## FAD/NAD(P)-binding Rossmann fold Superfamily (SAUSA300_0394), Staphylococcus aureus

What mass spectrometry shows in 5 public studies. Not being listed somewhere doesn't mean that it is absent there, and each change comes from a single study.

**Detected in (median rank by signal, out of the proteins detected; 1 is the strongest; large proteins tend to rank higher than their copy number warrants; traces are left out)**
- cultured cells [#880 of 1500 (5 studies, 560 to 1100)]

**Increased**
- cells of Staphylococcus aureus USA300 LAC grown in TSB | 6 h vs 3 h of growth | 2.1x (n=4)
- cells of Staphylococcus aureus USA300 LAC grown in TSB | 16 h vs 3 h of growth | 2.4x (n=4)
- secreted proteins from Staphylococcus aureus USA300 LAC cultures grown in TSB | 16 h vs 3 h of growth | 2x (n=4)
- Staphylococcus aureus JE2 (MRSA) cultures grown on agar | growth in milk vs growth on bovine serum | 2x (n=5)

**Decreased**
- Staphylococcus aureus JE2 (MRSA) cultures grown on agar | growth on bovine serum vs growth on BHI | 2x (n=5)